**Macaca mulatta GSTM5 Glutathione S-transferase [F7HNH7]**

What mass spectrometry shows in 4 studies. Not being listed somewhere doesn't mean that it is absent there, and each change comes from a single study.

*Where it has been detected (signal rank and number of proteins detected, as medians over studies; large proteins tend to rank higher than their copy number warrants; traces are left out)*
- ovary — no. 24 of 4400 (1 study)
- liver — no. 51 of 4900 (1 study)
- spleen — no. 92 of 6400 (1 study)
- duodenum — no. 88 of 5900 (1 study)
- pancreas — no. 120 of 5300 (1 study)
- adrenal gland — no. 140 of 7100 (1 study)
- hypothalamus — no. 230 of 6100 (1 study)
- frontal pole — no. 260 of 6000 (1 study)
- supramarginal gyrus — no. 280 of 6200 (1 study)
- carotid artery — no. 240 of 4500 (1 study)
- thymus — no. 350 of 6800 (1 study)
- femoral vein — no. 280 of 3300 (1 study)
- dorsolateral prefrontal cortex — no. 170 of 1100 (1 study)
- entorhinal cortex — no. 190 of 1300 (1 study)
- primary visual cortex — no. 210 of 1200 (1 study)
- skeletal muscle — no. 280 of 2000 (1 study)
- kidney — no. 560 of 5900 (1 study)
- seminal plasma — no. 300 of 1600 (1 study)

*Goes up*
- gestation day 110 vs day 85, in albumin-depleted amniotic fluid from pregnant rhesus macaques: 1.5-fold (n=7)
- gestation day 135 vs day 85, in albumin-depleted amniotic fluid from pregnant rhesus macaques: 1.4-fold (n=7)